Title: Protein content of cultured Thalassiosira pseudonana diatom cells under iron-replete and iron-limited growth (rows 1–112 of 2710)

Thalassiosira pseudonana is a coastal centric diatom, from waters that are relatively rich in iron. Cultures of strain CCMP 1335 were grown in artificial seawater with either ample or low iron until growth was steady. Cells were then harvested in exponential phase and their total protein was analysed by label-free mass spectrometry. Both iron conditions are combined here.

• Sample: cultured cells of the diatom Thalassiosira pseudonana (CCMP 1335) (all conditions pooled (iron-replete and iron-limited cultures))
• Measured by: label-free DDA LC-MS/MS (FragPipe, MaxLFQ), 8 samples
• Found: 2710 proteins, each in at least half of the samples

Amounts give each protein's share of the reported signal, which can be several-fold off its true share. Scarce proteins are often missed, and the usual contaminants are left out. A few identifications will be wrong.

{"rank": 1, "gene_name": "Lhcf2", "accession": "B8CEV8", "name": "Fucoxanthin chlorophyll a/c protein 2", "share (%)": 11}
{"rank": 2, "gene_name": "lhcx1", "accession": "B8CGG0", "name": "Fucoxanthin chlorophyll a/c protein, LI818 clade", "share (%)": 2.8}
{"rank": 3, "gene_name": "rbcL", "accession": "A0T0N6", "name": "Ribulose bisphosphate carboxylase large chain", "share (%)": 1.9}
{"rank": 4, "gene_name": "Lhcf9", "accession": "B8BS67", "name": "Fucoxanthin chlorophyll a/c protein 8", "share (%)": 1.9}
{"rank": 5, "gene_name": "THAPS_35611", "accession": "B5YMW8", "name": "Histone H2B", "share (%)": 1.5}
{"rank": 6, "gene_name": "THAPSDRAFT_23808", "accession": "B8C770", "name": "Uncharacterized protein", "share (%)": 1.3}
{"rank": 7, "gene_name": "THAPSDRAFT_270233", "accession": "B8CFG4", "name": "Uncharacterized protein", "share (%)": 1.1}
{"rank": 8, "gene_name": "rbcS", "accession": "A0T0N5", "name": "Multifunctional fusion protein", "share (%)": 1.1}
{"rank": 9, "gene_name": "THAPSDRAFT_10417", "accession": "B8LCK9", "name": "Uncharacterized protein", "share (%)": 1.1}
{"rank": 10, "gene_name": "THAPS_270304", "accession": "B5YN92", "name": "Phosphoglycerate kinase", "share (%)": 0.97}
{"rank": 11, "gene_name": "Lhcf6", "accession": "B8BX92", "name": "Fucoxanthin chlorophyll a/c protein 6", "share (%)": 0.96}
{"rank": 12, "gene_name": "Lhcf5", "accession": "B8CEV5", "name": "Fucoxanthin chlorophyll a/c protein 5", "share (%)": 0.88}
{"rank": 13, "gene_name": "THAPSDRAFT_7881", "accession": "B8C7S8", "name": "Uncharacterized protein", "share (%)": 0.83}
{"rank": 14, "gene_name": "atpA", "accession": "A0T0P4", "name": "ATP synthase subunit alpha, chloroplastic", "share (%)": 0.79}
{"rank": 15, "gene_name": "THAPSDRAFT_270229", "accession": "B8BVG6", "name": "Rieske domain-containing protein", "share (%)": 0.79}
{"rank": 16, "gene_name": "psbH", "accession": "A0T0P8", "name": "Photosystem II reaction center protein H", "share (%)": 0.77}
{"rank": 17, "gene_name": "Lhcx6_1", "accession": "B5YLU3", "name": "Fucoxanthin chlorophyll a/c protein-LI818 clade", "share (%)": 0.77}
{"rank": 18, "gene_name": "atpF2", "accession": "A0T0P1", "name": "ATP synthase subunit b', chloroplastic", "share (%)": 0.76}
{"rank": 19, "gene_name": "Lhcr4", "accession": "B8C0K3", "name": "Fucoxanthin chl a/c light-harvesting protein", "share (%)": 0.74}
{"rank": 20, "gene_name": "THAPSDRAFT_40669", "accession": "B8C272", "name": "Ubiquitin-like domain-containing protein", "share (%)": 0.74}
{"rank": 21, "gene_name": "THAPSDRAFT_29842", "accession": "B8CBE4", "name": "Rieske domain-containing protein", "share (%)": 0.72}
{"rank": 22, "gene_name": "THAPSDRAFT_976", "accession": "B8BSZ5", "name": "Uncharacterized protein", "share (%)": 0.71}
{"rank": 23, "gene_name": "PRK1", "accession": "B8BZ40", "name": "Phosphoribulokinase", "share (%)": 0.69}
{"rank": 24, "gene_name": "THAPSDRAFT_3817", "accession": "B8BYV5", "name": "ATP synthase subunit d, mitochondrial", "share (%)": 0.69}
{"rank": 25, "gene_name": "GAPD1", "accession": "B8BQU2", "name": "Glyceraldehyde-3-phosphate dehydrogenase", "share (%)": 0.66}
{"rank": 26, "gene_name": "THAPSDRAFT_22214", "accession": "B8BZ42", "name": "Uncharacterized protein", "share (%)": 0.65}
{"rank": 27, "gene_name": "atpB", "accession": "A0T0R6", "name": "ATP synthase subunit beta, chloroplastic", "share (%)": 0.64}
{"rank": 28, "gene_name": "Lhcf11", "accession": "B8BVI1", "name": "Fucoxanthin-chlorophyll a-c binding protein, plastid", "share (%)": 0.64}
{"rank": 29, "gene_name": "psbE", "accession": "A0T0U2", "name": "Cytochrome b559 subunit alpha", "share (%)": 0.62}
{"rank": 30, "gene_name": "tufA", "accession": "A0T100", "name": "Elongation factor Tu, chloroplastic", "share (%)": 0.61}
{"rank": 31, "gene_name": "THAPSDRAFT_28842", "accession": "B8C4S9", "name": "Thioredoxin domain-containing protein", "share (%)": 0.59}
{"rank": 32, "gene_name": "petA", "accession": "A0T0R9", "name": "Cytochrome f", "share (%)": 0.57}
{"rank": 33, "gene_name": "THAPSDRAFT_5434", "accession": "B8C2X0", "name": "Uncharacterized protein", "share (%)": 0.56}
{"rank": 34, "gene_name": "psbD", "accession": "A0T0T0", "name": "Photosystem II D2 protein", "share (%)": 0.55}
{"rank": 35, "gene_name": "THAPSDRAFT_24932", "accession": "B8CCU1", "name": "Thioredoxin domain-containing protein", "share (%)": 0.54}
{"rank": 36, "gene_name": "THAPSDRAFT_7883", "accession": "B8C7T0", "name": "Uncharacterized protein", "share (%)": 0.54}
{"rank": 37, "gene_name": "THAPSDRAFT_20812", "accession": "B8BQT6", "name": "Uncharacterized protein", "share (%)": 0.52}
{"rank": 38, "gene_name": "Lhcf10", "accession": "B5YM25", "name": "Fucoxanthin chl a/c light-harvesting protein, major type", "share (%)": 0.51}
{"rank": 39, "gene_name": "THAPS_41256", "accession": "B5YP88", "name": "ATP synthase subunit beta", "share (%)": 0.51}
{"rank": 40, "gene_name": "THAPSDRAFT_268009", "accession": "B8BQL6", "name": "Ftr1_plasma membrane iron permease", "share (%)": 0.51}
{"rank": 41, "gene_name": "psbB", "accession": "A0A8K1YGA3", "name": "Photosystem II CP47 reaction center protein", "share (%)": 0.5}
{"rank": 42, "gene_name": "THAPSDRAFT_29950", "accession": "B8CC53", "name": "Histone H3", "share (%)": 0.5}
{"rank": 43, "gene_name": "RL27A", "accession": "B8BVY6", "name": "RL17A, ribosomal protein 27A 60S large ribosomal subunit", "share (%)": 0.49}
{"rank": 44, "gene_name": "Lhcr3", "accession": "B8C2K6", "name": "Fucoxanthin chl a/c light-harvesting protein", "share (%)": 0.48}
{"rank": 45, "gene_name": "THAPSDRAFT_bd1820", "accession": "B8LEA0", "name": "FAS1 domain-containing protein", "share (%)": 0.47}
{"rank": 46, "gene_name": "Lhcr10", "accession": "B8C2Y4", "name": "Fucoxanthin chlorophyll a/c light-harvesting protein", "share (%)": 0.41}
{"rank": 47, "gene_name": "lhcA", "accession": "B8LE61", "name": "Photosystem I light harvesting protein", "share (%)": 0.39}
{"rank": 48, "gene_name": "THAPS_35407", "accession": "B5YMW7", "name": "Histone H2A", "share (%)": 0.39}
{"rank": 49, "gene_name": "Lhcr1", "accession": "B8C8Q0", "name": "Fucoxanthin chl a/c light-harvesting protein, lhcr type", "share (%)": 0.38}
{"rank": 50, "gene_name": "THAPSDRAFT_bd1757", "accession": "B8LE04", "name": "DUF305 domain-containing protein", "share (%)": 0.37}
{"rank": 51, "gene_name": "psbV", "accession": "A0T0N2", "name": "Photosystem II extrinsic protein V", "share (%)": 0.35}
{"rank": 52, "gene_name": "THAPSDRAFT_24864", "accession": "B8CCH4", "name": "ATP synthase subunit b", "share (%)": 0.35}
{"rank": 53, "gene_name": "THAPSDRAFT_37338", "accession": "B8CCS4", "name": "Thioredoxin domain-containing protein", "share (%)": 0.34}
{"rank": 54, "gene_name": "rpl12", "accession": "A0T0Q7", "name": "Large ribosomal subunit protein bL12c", "share (%)": 0.34}
{"rank": 55, "gene_name": "psbC", "accession": "A0A8K1HQZ3", "name": "Photosystem II CP43 reaction center protein", "share (%)": 0.34}
{"rank": 56, "gene_name": "THAPSDRAFT_20069", "accession": "B8BTG2", "name": "60S ACIDIC ribosomal protein P2", "share (%)": 0.34}
{"rank": 57, "gene_name": "hsp70_4", "accession": "B8BWB9", "name": "Heat shock protein/chaperone", "share (%)": 0.34}
{"rank": 58, "gene_name": "THAPSDRAFT_8031", "accession": "B8C875", "name": "Uncharacterized protein", "share (%)": 0.33}
{"rank": 59, "gene_name": "psbA", "accession": "A0T0W2", "name": "Photosystem II protein D1", "share (%)": 0.33}
{"rank": 60, "gene_name": "THAPSDRAFT_8461", "accession": "B8C9J8", "name": "Uncharacterized protein", "share (%)": 0.31}
{"rank": 61, "gene_name": "Lhcf7", "accession": "B8BX93", "name": "Fucoxanthin chlorophyll a/c light-harvesting protein, major type", "share (%)": 0.31}
{"rank": 62, "gene_name": "THAPSDRAFT_268713", "accession": "B8BZQ3", "name": "Uncharacterized protein", "share (%)": 0.3}
{"rank": 63, "gene_name": "THAPSDRAFT_24346", "accession": "B8LBZ8", "name": "Uncharacterized protein", "share (%)": 0.3}
{"rank": 64, "gene_name": "hsp70", "accession": "B8C635", "name": "Heat shock protein 70", "share (%)": 0.29}
{"rank": 65, "gene_name": "lhcx5", "accession": "B8BSG2", "name": "Fucoxanthin chlorophyll a/c protein, LI818 clade", "share (%)": 0.29}
{"rank": 66, "gene_name": "THAPS_23399", "accession": "B5YMJ5", "name": "EF-hand domain-containing protein", "share (%)": 0.29}
{"rank": 67, "gene_name": "Lhcr7", "accession": "B8BYV4", "name": "Fucoxanthin chl a/c light-harvesting protein", "share (%)": 0.29}
{"rank": 68, "gene_name": "psaF", "accession": "A0T0V0", "name": "Photosystem I reaction center subunit III", "share (%)": 0.28}
{"rank": 69, "gene_name": "THAPSDRAFT_270396", "accession": "B8C0L7", "name": "fructose-bisphosphate aldolase", "share (%)": 0.28}
{"rank": 70, "gene_name": "THAPSDRAFT_10527", "accession": "B8LCW8", "name": "Clathrin light chain", "share (%)": 0.27}
{"rank": 71, "gene_name": "deltaCA", "accession": "W8VYH0", "name": "Delta carbonic anhydrase", "share (%)": 0.27}
{"rank": 72, "gene_name": "THAPSDRAFT_41829", "accession": "B8C995", "name": "Translation elongation factor alpha", "share (%)": 0.27}
{"rank": 73, "gene_name": "THAPSDRAFT_24887", "accession": "B8CCL3", "name": "Phosphoadenosine-phosphosulphate reductase", "share (%)": 0.27}
{"rank": 74, "gene_name": "THAPSDRAFT_23960", "accession": "B8C827", "name": "Uncharacterized protein", "share (%)": 0.26}
{"rank": 75, "gene_name": "THAPS_19298", "accession": "B5YP89", "name": "F-type H-ATPase delta subunit", "share (%)": 0.26}
{"rank": 76, "gene_name": "THAPSDRAFT_2848", "accession": "B8BVI4", "name": "PS II complex 12 kDa extrinsic protein", "share (%)": 0.26}
{"rank": 77, "gene_name": "THAPSDRAFT_20810", "accession": "B8BQT4", "name": "Uncharacterized protein", "share (%)": 0.26}
{"rank": 78, "gene_name": "THAPSDRAFT_20603", "accession": "B8BSY9", "name": "Uncharacterized protein", "share (%)": 0.25}
{"rank": 79, "gene_name": "Lhca2", "accession": "B8BUU4", "name": "Fucoxanthin chl a/c protein, lhca clade", "share (%)": 0.24}
{"rank": 80, "gene_name": "PsbO", "accession": "B8C4I5", "name": "Oxygen-evolving enhancer protein 1", "share (%)": 0.23}
{"rank": 81, "gene_name": "atpF", "accession": "A0T0P2", "name": "ATP synthase subunit b, chloroplastic", "share (%)": 0.23}
{"rank": 82, "gene_name": "THAPSDRAFT_23855", "accession": "B8C7F9", "name": "Uncharacterized protein", "share (%)": 0.22}
{"rank": 83, "gene_name": "THAPSDRAFT_1953", "accession": "B8BSE1", "name": "Uncharacterized protein", "share (%)": 0.22}
{"rank": 84, "gene_name": "THAPSDRAFT_40156", "accession": "B8C0W4", "name": "ATP synthase", "share (%)": 0.22}
{"rank": 85, "gene_name": "THAPSDRAFT_21749", "accession": "B8BXS5", "name": "Uncharacterized protein", "share (%)": 0.22}
{"rank": 86, "gene_name": "TKT2", "accession": "B8BTR4", "name": "Transketolase", "share (%)": 0.22}
{"rank": 87, "gene_name": "THAPSDRAFT_26146", "accession": "B8BX06", "name": "14-3-3-like protein", "share (%)": 0.22}
{"rank": 88, "gene_name": "THAPSDRAFT_4888", "accession": "B8C0K9", "name": "Uncharacterized protein", "share (%)": 0.22}
{"rank": 89, "gene_name": "petB", "accession": "A0T0T6", "name": "Cytochrome b6", "share (%)": 0.21}
{"rank": 90, "gene_name": "cbbX", "accession": "A0T0U6", "name": "Rubisco expression protein", "share (%)": 0.21}
{"rank": 91, "gene_name": "THAPSDRAFT_21887", "accession": "B8BYK1", "name": "Uncharacterized protein", "share (%)": 0.2}
{"rank": 92, "gene_name": "Lhcr14", "accession": "B8C0K4", "name": "Fucoxanthin chlorophyll a/c light-harvesting protein, lhcr type", "share (%)": 0.2}
{"rank": 93, "gene_name": "THAPSDRAFT_24769", "accession": "B8CC14", "name": "Photosystem II Psb31 protein domain-containing protein", "share (%)": 0.2}
{"rank": 94, "gene_name": "ANT1", "accession": "B8BR30", "name": "ADP/ATP translocase", "share (%)": 0.2}
{"rank": 95, "gene_name": "ENO1", "accession": "B8BZT5", "name": "phosphopyruvate hydratase", "share (%)": 0.2}
{"rank": 96, "gene_name": "THAPSDRAFT_24669", "accession": "B8CBG3", "name": "Uncharacterized protein", "share (%)": 0.2}
{"rank": 97, "gene_name": "THAPSDRAFT_34487", "accession": "B8C1L0", "name": "Cation transporting ATPase", "share (%)": 0.2}
{"rank": 98, "gene_name": "PPI1", "accession": "B8BVR6", "name": "Peptidyl-prolyl cis-trans isomerase", "share (%)": 0.19}
{"rank": 99, "gene_name": "CAM1", "accession": "B5YMJ6", "name": "Calmodulin", "share (%)": 0.19}
{"rank": 100, "gene_name": "THAPSDRAFT_bd1882", "accession": "B8LEN2", "name": "Chitin-binding type-3 domain-containing protein", "share (%)": 0.18}
{"rank": 101, "gene_name": "Hlip2", "accession": "B8BVE9", "name": "High light induced protein 2", "share (%)": 0.18}
{"rank": 102, "gene_name": "THAPS_26041", "accession": "B5YLX5", "name": "Chitin-binding type-1 domain-containing protein", "share (%)": 0.18}
{"rank": 103, "gene_name": "THAPSDRAFT_20931", "accession": "B8BRJ3", "name": "Uncharacterized protein", "share (%)": 0.18}
{"rank": 104, "gene_name": "THAPSDRAFT_22117", "accession": "B8C148", "name": "Uncharacterized protein", "share (%)": 0.18}
{"rank": 105, "gene_name": "THAPSDRAFT_268304", "accession": "B8BUW3", "name": "Uncharacterized protein", "share (%)": 0.17}
{"rank": 106, "gene_name": "H4_2", "accession": "B5YMD7", "name": "Histone H4", "share (%)": 0.17}
{"rank": 107, "gene_name": "THAPSDRAFT_268958", "accession": "B8C3T7", "name": "Uncharacterized protein", "share (%)": 0.17}
{"rank": 108, "gene_name": "THAPSDRAFT_25918", "accession": "B8BQH4", "name": "Uncharacterized protein", "share (%)": 0.17}
{"rank": 109, "gene_name": "THAPSDRAFT_9394", "accession": "B8CB74", "name": "Uncharacterized protein", "share (%)": 0.17}
{"rank": 110, "gene_name": "THAPSDRAFT_269459", "accession": "B8C8L9", "name": "Gfo/Idh/MocA-like oxidoreductase N-terminal domain-containing protein", "share (%)": 0.17}
{"rank": 111, "gene_name": "THAPSDRAFT_10661", "accession": "B8CE63", "name": "Uncharacterized protein", "share (%)": 0.17}
{"rank": 112, "gene_name": "THAPSDRAFT_37976", "accession": "B8CDT8", "name": "Peptidyl-prolyl cis-trans isomerase", "share (%)": 0.17}

Fucoxanthin chlorophyll a/c binding proteins of the Lhcf, Lhcr and Lhcx families lead the list, with Lhcf2 well ahead of all others. These are followed by RuBisCO, chloroplast ATP synthase, photosystem II subunits and Calvin cycle enzymes such as phosphoribulokinase and phosphoglycerate kinase. An Ftr1-type plasma membrane iron permease also ranks among the most abundant proteins, consistent with iron uptake being important in these cultures.